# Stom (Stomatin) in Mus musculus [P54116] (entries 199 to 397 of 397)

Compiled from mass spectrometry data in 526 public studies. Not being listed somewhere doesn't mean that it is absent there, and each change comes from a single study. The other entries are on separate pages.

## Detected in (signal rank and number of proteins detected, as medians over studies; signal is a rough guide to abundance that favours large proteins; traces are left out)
• embryonic stem cells | #2900 of 5000 (3 studies, 2400 to 3600)
• primary hepatocytes | #3000 of 4900 (2 studies, 2600 to 3300)
• marginal zone B cells | #3100 of 4900 (1 study)
• splenic marginal zone B cells | #3100 of 4900 (1 study)
• hippocampus | #3600 of 6300 (8 studies, middle half 3200 to 4100)
• pancreas | #3900 of 7400 (2 studies, 3600 to 4200)
• MH22a cells | #3600 of 6300 (1 study)
• kidney glomerulus | #4500 of 8800 (1 study)
• γδT17 cells | #3700 of 6100 (1 study)
• CD8+ T cells | #3900 of 6500 (1 study)
• brain | #3900 of 6400 (14 studies, middle half 3600 to 4400)
• iKras PDAC cells | #3500 of 5100 (1 study)
• LLC cells | #3600 of 5500 (1 study)
• hypothalamus | #4200 of 7100 (3 studies, 3100 to 4600)
• cortex | #4200 of 6700 (1 study)
• striatum | #4700 of 7700 (2 studies, 3700 to 5700)
• thalamus | #5100 of 8800 (1 study)
• B16-F10 cells | #4700 of 7400 (1 study)
• lymph node T cells | #4800 of 7000 (1 study)
• cerebral cortex | #4900 of 7000 (3 studies, 3900 to 5900)

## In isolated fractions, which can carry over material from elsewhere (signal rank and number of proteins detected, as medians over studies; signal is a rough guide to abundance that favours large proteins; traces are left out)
• blood serum, extracellular vesicles (Mus musculus with Leishmania infantum) | #4 of 280 (1 study)
• RAW264.7 cells, phagosomes | #18 of 2800 (1 study)
• testis, extracellular vesicles | #11 of 500 (1 study)
• bone marrow, membranes | #90 of 8500 (1 study)
• bone marrow-derived macrophages, phagosomes | #68 of 2100 (1 study)
• GT1-7 cells, light organelle pellet | #94 of 3500 (1 study)
• T cells, extracellular vesicles | #64 of 620 (1 study)
• GT1-7 cells, mitochondria | #160 of 3400 (1 study)
• E0771 LM2 cells, plasma membrane | #160 of 3300 (1 study)
• spleen, integral membranes | #160 of 2200 (1 study)
• lung, integral membranes | #170 of 2200 (1 study)
• brain microvessels, microvascular fragments | #360 of 9100 (1 study)
• dermal microvascular endothelial cells, extracellular vesicles | #250 of 3300 (1 study)
• heart, integral membranes | #140 of 1100 (1 study)
• RAW264.7 cells, culture medium | #130 of 680 (1 study)
• splenic dendritic cells, plasma membrane | #190 of 1400 (1 study)
• lung, extracellular vesicles | #270 of 2600 (1 study)
• bone marrow-derived dendritic cells, phagosomes | #280 of 2300 (1 study)
• C2C12 cells, nucleus | #470 of 5800 (1 study)
• B16-F1 cells, extracellular vesicles | #250 of 1500 (1 study)
• HCA1 hepatocellular carcinoma cells, extracellular vesicles | #160 of 560 (1 study)
• brown adipose tissue, mitochondria | #340 of 2700 (2 studies, 260 to 420)
• brown adipocytes, mitochondria | #380 of 3200 (1 study)
• heart, membranes | #420 of 3800 (2 studies, 240 to 590)
• blood plasma, extracellular vesicles | #260 of 1200 (2 studies, 64 to 450)
• B16-F10 cells, extracellular vesicles | #300 of 1500 (1 study)
• B16-F1R2 cells, extracellular vesicles | #320 of 1500 (1 study)
• macrophages, ribosomes | #320 of 1400 (1 study)
• RAW264.7 cells, extracellular vesicles | #260 of 930 (1 study)
• small intestinal epithelial cells, membranes | #700 of 6400 (1 study)
• TKE2 cells, extracellular vesicles | #330 of 1200 (1 study)
• J774 macrophages, light membranes | #540 of 3100 (1 study)
• gonadal white adipocytes, culture medium | #880 of 6900 (1 study)
• cultured cancer cell lines, extracellular vesicles | #400 of 1400 (1 study)
• heart, decellularized extracellular matrix | #570 of 2600 (1 study)
• bone marrow neutrophils, neutrophil extracellular traps | #860 of 4600 (1 study)
• liver, mitochondria | #620 of 2200 (1 study)
• bone marrow, cytoplasm | #1200 of 7300 (1 study)
• brain endothelial cells, extracellular vesicles | #1000 of 4900 (1 study)
• liver, membranes | #850 of 3500 (1 study)
• heart left ventricle, soluble fraction | #1300 of 5500 (1 study)
• bone marrow neutrophils, neutrophil extracellular traps (Mus musculus with SFTS virus) | #1100 of 4200 (1 study)
• MH-S cells, extracellular vesicles | #1200 of 4300 (1 study)

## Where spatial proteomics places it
• plasma membrane | kidney, liver

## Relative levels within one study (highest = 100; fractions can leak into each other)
• liver mitochondria 100, brown adipose tissue mitochondria 37, heart mitochondria 32, kidney mitochondria 8
• liver 100, kidney 53, brain 30
• lung 100, spleen 4, kidney 2, thymus 1
• 4-cell embryo 100, late 2-cell embryo 98, MII oocytes 92, late 1-cell embryo 91, down to blastocyst 25
• tendon 100, muscle-tendon junction 21, skeletal muscle 15
• cultured microglia 100, BV-2 cells 75, microglia 10
• liver 100, kidney 70, brain 39
• spleen 100, bone marrow 97, lung 66, subcutaneous white adipose tissue 40, down to skeletal muscle 8
• paw skin 100, dorsal spinal cord 43, sciatic nerve 35, dorsal root ganglion 24
• fractions of 4T1 cells: motile vesicles 100, 2800 g pellet 48, large extracellular vesicles 36, small extracellular vesicles 18, down to blebbisomes 17

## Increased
• splenic follicular B cells from mice, sorted and activated in culture with anti-IgM and IL-4 for 24 h | Myc knockout vs control | 1.6-fold (n=3)
• adipocyte-derived extracellular vesicles from epididymal white adipose tissue of male C57BL/6J mice, isolated by ultracentrifugation | obese vs lean mice, ultracentrifugation-isolated AdEVs | 1.9-fold (n=4)
• aorta segments of adult male Ldlr-/- mice | angiotensin II infusion vs saline | 1.7-fold (n=48)
• mouse brain endothelial bEnd.3 cells | 5 uM corticosterone (24 h) vs medium control | 1.7-fold (n=5)
• crude mitochondrial fraction from brown adipose tissue of adult mice | cold (6 °C) for 3 days vs thermoneutrality (30 °C) | 1.7-fold (n=3)
• crude mitochondrial fraction from brown adipose tissue of adult mice | cold (6 °C) for 7 days vs thermoneutrality (30 °C) | 6.8-fold (n=3)
• brown adipose tissue of mice | 12 weeks high-fat diet vs chow diet, in wild type | 1.7-fold (n=4)
• brown adipose tissue of adult male C57BL/6J mice | diet-induced obesity (high-fat diet) vs normal chow control | 1.6-fold (n=6)
• mouse CD8 T cells activated and expanded in culture for 8 days | Dot1l knockout vs wild type | quantified only in Dot1l KO (n=4)
• isolated colonic epithelial cells of mice | Citrobacter rodentium infection (14 days) vs uninfected, in epithelial Dhps-deleted mice | 8.3-fold (n=3)
• isolated colonic epithelial cells of mice | epithelial Dhps deletion vs floxed control, both infected with Citrobacter rodentium | 6-fold (n=3)
• EpCAM+ colonic epithelial cells sorted from distal colon of C57BL/6 mice | wild-type C. rodentium-attached cells (6 dpi) vs uninfected | 2.1-fold (n=3)
• EpCAM+ colonic epithelial cells sorted from distal colon of C57BL/6 mice | CRM12 C. rodentium-attached cells (6 dpi) vs uninfected | 2.1-fold (n=3)
• EpCAM+ colonic epithelial cells sorted from distal colon of C57BL/6 mice | C. rodentium-attached vs non-attached cells, wild-type infection at 6 dpi | 1.6-fold (n=3)
• EpCAM+ colonic epithelial cells sorted from distal colon of C57BL/6 mice | C. rodentium-attached vs non-attached cells, CRM12 infection at 6 dpi | 1.5-fold (n=3)
• cultured mouse cells with mutant ZNG1 vs cultured mouse cells with wild-type ZNG1 | ZNG1 mutant vs wild type, both with Beng50 | 1.8-fold (n=4)
• distal colon of mice | treated vs untreated | 2-fold (n=8)
• mouse embryonic fibroblasts and early iPSC colonies during reprogramming with Yamanaka factors | CYLD-deficient vs wild-type, day 3 of reprogramming | 4.1-fold (n=3)
• mouse embryonic fibroblasts and early iPSC colonies during reprogramming with Yamanaka factors | CYLD-deficient vs wild-type, day 4 of reprogramming | 1.6-fold (n=3)
• epididymal visceral white adipose tissue of mice | 8 weeks high-fat diet vs 8 weeks regular chow | 6.7-fold (n=5)
• epididymal visceral white adipose tissue of mice | 4 weeks high-fat diet then 4 weeks chow vs 8 weeks regular chow | 4.3-fold (n=5)
• neutrophils differentiated from mouse Hoxb8 cells for 4 days vs mouse Hoxb8 cell-derived progenitors, before differentiation | day 4 neutrophils vs day 0 progenitors, control cells | 8.5-fold (n=3)
• organic phase (non-RNA-bound) protein fraction (OOPS) of mouse iKras pancreatic ductal adenocarcinoma cells | Kras G12D induction (doxycycline 24 h) vs uninduced | 1.6-fold (n=8)
• intestinal crypts from 100-day-old Apc+/Min mice | Stard7 intestinal epithelial knockout vs Stard7 floxed control, in Apc+/Min mice | 3.3-fold (n=5)
• intestinal crypts from adult Apc wild-type mice | Stard7 intestinal epithelial knockout vs Stard7 floxed control, in Apc wild-type mice | 2.3-fold (n=5)
• intestinal epithelial cells isolated from the colon of mice | wild-type Citrobacter rodentium infection vs uninfected | 1.9-fold (n=2)
• mini-gut organoids grown from mouse Lgr5+ intestinal stem cells in Matrigel | differentiated enterocyte-like state (Wnt inhibition with IWP-2) vs crypt-like state (Wnt stimulation with CHIR99021) | 2.6-fold (n=3)
• mini-gut organoids grown in Matrigel from mouse Lgr5+ intestinal stem cells | differentiated (Wnt inhibition, IWP-2) vs crypt-like (Wnt stimulation, CHIR99021) | 2.6-fold (n=3)
• small intestinal organoids from VillinCreER T2 Cdk8 flox/flox Cdk19 knockout mice | 4-OHT-induced Cdk8 deletion (Cdk8/19 knockout) vs ethanol vehicle | 1.9-fold (n=3)
• Lin-negative leukemia stem cells sorted from spleens of leukemic mice | Slc6a6 (TauT) knockout vs wild type | 2-fold (n=5)
• liver of male C57BL/6 mice | CCl4 vs olive oil control | 1.3-fold (n=3)
• liver of Ldlr-deficient mice | high-fat diet vs regular chow diet, 6 months | 1.9-fold (n=6)
• liver of adult male CD2F1 mice | C26 tumour-bearing cachexia vs PBS control, both vehicle-treated | 1.6-fold (n=4)
• liver of adult male mice | fast food-mimicking diet vs low-fat diet, both at 22 °C for 24 weeks | 1.6-fold (n=6)
• cultured primary mouse mast cells | IL-4 vs untreated | 5.5-fold (n=4)
• cultured primary mouse mast cells | IgE and IL-4 vs untreated | 8-fold (n=4)
• cultured primary mouse mast cells | IL-4 and IL-33 vs untreated | 2.4-fold (n=4)
• cultured primary mouse mast cells | IgE, IL-4 and IL-33 vs untreated | 2.4-fold (n=4)
• matrix vesicles isolated from extracellular matrix of MC3T3-E1 mouse osteoblast cultures | day 21 vs day 7 of osteogenic differentiation | 1.5-fold (n=3)
• mouse embryonic fibroblast (MEF) cells | osmotic stress (sucrose 450 mosm/L, 24 h) vs control medium, both mock transfected | 8-fold (n=5)
• mouse embryonic fibroblast (MEF) cells | osmotic stress (sucrose 450 mosm/L, 24 h) vs control medium, both Bpgm knockdown | 7.9-fold (n=5)
• acutely isolated (CD11b MACS) microglia from mice | Cln3Δex7/8 homozygous vs control, at 12 months of age | 1.6-fold (n=4)
• MutuDC dendritic cell line from mouse | CpG vs mock | 1.8-fold (n=3)
• oocytes isolated from mouse ovaries | postnatal day 15 vs day 10 | 2.7-fold (n=6)
• pancreatic islets of female mice | beta-cell Vps41 knockout vs floxed control | 4.2-fold (n=3)
• primary hepatocytes isolated from liver of adult male C57BL/6NTac mice and 2D-cultured vs liver of adult male C57BL/6NTac mice | 24 h 2D culture of primary hepatocytes vs whole liver | 1.6-fold (n=8)
• primary myoblasts isolated from mouse gastrocnemius muscle and expanded in culture | ERK inhibitor (24 h) vs DMSO | 2.8-fold (n=3)
• proximal colon of mice | treated vs untreated | 2-fold (n=8)
• RAW264.7-Dox-Cas9 mouse macrophage cells with Cas9 induced by doxycycline | LPS vs untreated, in ROSA control knockout cells | 1.6-fold (n=3)
• microvesicles isolated from culture medium of mouse RAW 264.7 macrophages | Mycobacterium abscessus infection vs uninfected | 1.6-fold (n=3)
• skin of mice | skin incision vs sham | 2.4-fold (n=3)
• back skin of adult mice | imiquimod with vehicle gel vs vehicle gel only | 2.7-fold (n=6)
• small intestinal crypts of young mice | dietary restriction vs ad libitum feeding | 2.5-fold (n=4)
• subcutaneous white adipose tissue of male C57BL/6J mice | cold (5 °C) vs thermoneutral (30 °C), 3 weeks | 2-fold (n=5)
• in vitro polarised CD4+ T cells from spleen and lymph nodes of mice | HDAC1 knockout vs wild type, under classical Th2 polarisation | 2.4-fold (n=4)

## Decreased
• 3T3-L1 adipocytes differentiated in culture | Lactobacillus reuteri lysate vs untreated, day 8 of differentiation | 2-fold (n=4)
• splenic CD23+ B cells from mice, purified and stimulated in vitro | TLR9 ligand added vs none, in wild-type B cells stimulated with anti-IgM and anti-CD40 | 2.8-fold (n=4)
• splenic CD23+ B cells from mice, purified and stimulated in vitro | TLR9 ligand added vs none, in Rock1 knockout B cells stimulated with anti-IgM and anti-CD40 | 2.3-fold (n=4)
• FACS-sorted blood progenitor cells from mice | GATA-2 -77 enhancer mutant vs wild type | 2.3-fold (n=3)
• brain of C57BL/6J mice | 4 weeks vs 1 week of age | 2-fold (n=9)
• brown adipose tissue of mice | Emc3 knockout vs floxed control | 1.5-fold (n=3)
• mouse C3H10T1/2 cells | Acly shRNA knockdown vs control | 1.6-fold (n=3)
• CD8+ T cells from wild-type mice | CD3/CD28 stimulation for 48 h vs not stimulated, Foxk1 knockout | 5.1-fold (n=4)
• decellularized extracellular matrix of colon from mice | DSS colitis day 10 vs healthy | 1.6-fold (n=5)
• astrocytes cultured from postnatal cerebral cortex of C57BL/6J mice | EGF + bFGF vs bFGF alone (10-day culture) | 1.9-fold (n=4)
• mouse embryonic fibroblasts and early iPSC colonies during reprogramming with Yamanaka factors | day 3 vs day 0 of reprogramming, wild-type | 2.4-fold (n=3)
• hearts of 26-day-old Bud23 fl/fl mice | Bud23 knockout (Mck-Cre) vs Cre-negative littermate control | 2-fold (n=3)
• hearts of mice | AAV wild-type Rbm20 vs PBS, in wild-type mice | 1.4-fold (n=4)
• hearts of mice | Rbm20-R636Q homozygous (DCM) vs wild type, both given PBS | 1.7-fold (n=4)
• NP-40 soluble fraction of left ventricles of 14-17 week old mice | Rbm20 P635L knock-in vs wild type | 1.5-fold (n=6)
• NP-40 soluble fraction of left ventricles of 14-17 week old mice | Rbm20 R636Q knock-in vs wild type | 1.6-fold (n=6)
• kidney of C57BL/6J mice | 4 weeks vs 1 week of age | 1.6-fold (n=10)
• mitochondria isolated from liver of adult C3H/HeJ mice | DEN-induced tumor vs saline-treated liver | 2.3-fold (n=8)
• ultrapure mitochondria isolated from liver of adult male C57BL/6N mice on a high-fat diet | IMT vs vehicle, both on a high-fat diet | 1.6-fold (n=3)
• liver of C57BL/6J mice | 4 weeks vs 1 week of age | 1.9-fold (n=10)
• mouse lung tumor-derived cells expressing Eml4-Alk variant 1 | lorlatinib vs DMSO | 3.2-fold (n=4)
• mouse lung tumor-derived cells expressing Eml4-Alk variant 3 | lorlatinib vs DMSO | 6.7-fold (n=4)
• cultured primary mouse mast cells | IgE and IL-33 vs untreated | quantified only in untreated (n=4)
• mouse MH22a hepatoma cells | tirapazamine-resistant subline (kept in 5 µM tirapazamine) vs parental line | 1.9-fold (n=3)
• oocyte-like cells (mini-oocytes) induced in culture from mouse embryonic stem cells vs fully grown oocytes collected from ovaries of mice | 4F mini-oocytes (day 21) vs in vivo fully grown oocytes | 1.8-fold (n=3)
• purified monocytic myeloid-derived suppressor cells differentiated ex vivo from bone marrow of C57BL/6 mice vs ex vivo differentiated bone marrow-derived myeloid cells of C57BL/6 mice cultured in B16F0-MCSF conditioned medium | monocytic MDSC vs TAM | 2.3-fold (n=3)
• spleen of C57BL/6J mice | 4 weeks vs 1 week of age | 1.7-fold (n=10)
• superior mesenteric artery of 14-week-old mice | smooth muscle-specific LRP1 knockout vs wild type | 2.2-fold (n=4)
• testis of six-week-old male C57 mice | NHWD870 (4 mg/kg, 3 weeks) vs untreated | 1.5-fold (n=3)
• in vitro differentiated Th17 T cells from mouse | Stat3 S727 mutant vs wild type | 5.2-fold (n=4)

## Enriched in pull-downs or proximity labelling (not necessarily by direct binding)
• streptavidin pull-downs of biotinylated proteins from isolated cortical blood vessels of adult mice with astrocyte-specific AAV expression | astrocyte TurboID endfoot pull-down vs tdTomato control pull-down, both PBS-injected | quantified only in TurboID PBS (n=3)
• streptavidin pull-downs of biotinylated proteins from isolated cortical blood vessels of adult mice with astrocyte-specific AAV expression | astrocyte TurboID endfoot pull-down vs tdTomato control pull-down, both LPS-injected | quantified only in TurboID LPS (n=3)
• streptavidin pull-downs of V5-FZD4-BioID from mouse bEnd.3 brain endothelial cells vs streptavidin pull-downs of GFP-BioID from mouse bEnd.3 brain endothelial cells | FZD4-BioID pull-down vs GFP-BioID pull-down | 4.3-fold (n=2)
• anti-Caveolin3 pull-downs from mouse cardiomyocyte cell culture vs anti-IgG pull-downs from mouse cardiomyocyte cell culture | Caveolin3 pull-down vs IgG control | 3.4-fold (n=6)
• anti-HA pull-downs from immortalized mouse embryonic fibroblasts | LysoTag lysosome IP vs mock IP, wild-type VPS35 | 14-fold (n=6)
• anti-HA pull-downs from immortalized mouse embryonic fibroblasts | LysoTag lysosome IP vs mock IP, VPS35 D620N | 13-fold (n=6)
• anti-HA pull-downs from homozygous VPS35 D620N knock-in mouse embryonic fibroblasts | LysoTag lysosome IP vs mock IP | 8.4-fold (n=6)
• acyl-biotin exchange pull-downs from immortalized mouse bone marrow-derived macrophages | hydroxylamine-treated vs no-hydroxylamine control, untreated cells | quantified only in untreated HA+ (n=3)
• acyl-biotin exchange pull-downs from immortalized mouse bone marrow-derived macrophages | hydroxylamine-treated vs no-hydroxylamine control, LPS-stimulated cells | quantified only in LPS HA+ (n=3)
• anti-HA lysosome immunoprecipitates from mouse Neuro-2a neuroblastoma cells | TMEM192-3xHA anti-HA LysoIP vs untagged background, cells without human APOE | 16-fold (n=3)
• anti-HA lysosome immunoprecipitates from mouse Neuro-2a neuroblastoma cells | TMEM192-3xHA anti-HA LysoIP vs untagged background, cells expressing human APOE3 | 15-fold (n=3)
• anti-HA lysosome immunoprecipitates from mouse Neuro-2a neuroblastoma cells | TMEM192-3xHA anti-HA LysoIP vs untagged background, cells expressing human APOE4 | 22-fold (n=3)

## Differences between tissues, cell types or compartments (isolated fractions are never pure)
• extracellular vesicles from mouse 4T1 breast cancer cells | MoVes vs small EVs | 5.7-fold higher (n=3)
• extracellular vesicles from mouse 4T1 breast cancer cells | MoVes vs large EVs | 2.4-fold higher (n=3)
• Mus musculus | brain capillary fraction vs whole brain lysate | 8.3-fold higher (n=4)
• Mus musculus | isolated brain endothelial cells vs full brain tissue | 11-fold higher (n=4)
• Mus musculus | dorsal spinal cord vs dorsal root ganglia | 1.8-fold higher (n=6)
• Mus musculus | villi vs crypts, both pair-fed | 1.7-fold higher (n=7)
• Mus musculus mitochondria | kidney vs liver | 11-fold lower (n=5)
• Mus musculus | kidney vs brain | 1.7-fold higher (n=2)
• Mus musculus | kidney vs brain | 1.8-fold higher (n=2)
• heart tissue of mice | left atrium vs left ventricle | 1.6-fold higher (n=3)
• Mus musculus mitochondria | liver vs heart | 3.1-fold higher (n=5)
• Mus musculus | liver vs brain | 3.3-fold higher (n=2)
• Mus musculus | liver vs brain | 2.6-fold higher (n=2)
• Mus musculus | lung vs kidney | 52-fold higher (n=3)
• Mus musculus membranes | lung vs liver | 6.9-fold higher (n=3)
• Mus musculus nuclear extract | lung vs liver, ZT7 | 4.3-fold higher (n=3)
• Mus musculus nuclear extract | lung vs liver, ZT10 | 3.7-fold higher (n=3)
• Mus musculus | mesangial cells vs endothelial cells | quantified only in endothelial (n=5)
• Mus musculus | sorted mast cells vs total peritoneal exudate cells | 2.3-fold lower (n=6)
• Mus musculus | pDC vs cDC1 | 2.3-fold lower (n=4)
• Mus musculus | pDC vs cDC2 | 2.2-fold lower (n=4)
• Mus musculus | epithelial cell-enriched fraction vs whole jejunum tissue | 1.5-fold higher (n=9)
• soleus muscle of mice, dissected into parts | tendon vs central muscle | 5.8-fold higher (n=4)
• soleus muscle of mice, dissected into parts | tendon vs muscle-tendon junction | 4.2-fold higher (n=4)
• Mus musculus | thymus vs spleen | 10-fold lower (n=3)

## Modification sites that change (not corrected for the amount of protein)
• S161 phosphorylation (P54116): mouse 3T3-L1 adipocytes differentiated in culture | dexamethasone vs untreated, both unstimulated | 1.7-fold lower (n=4)
• S7 phosphorylation (P54116): cultured hippocampal neurons from mouse embryos (DIV21) | high KCl (56 mM, 5 min) vs low KCl (5.6 mM, 5 min) | 2.4-fold higher (n=4)
• S8 phosphorylation (P54116): cortex of 4-6 week-old mice | TrkC D240A;D242A knock-in vs wild type | 1.9-fold lower (n=4)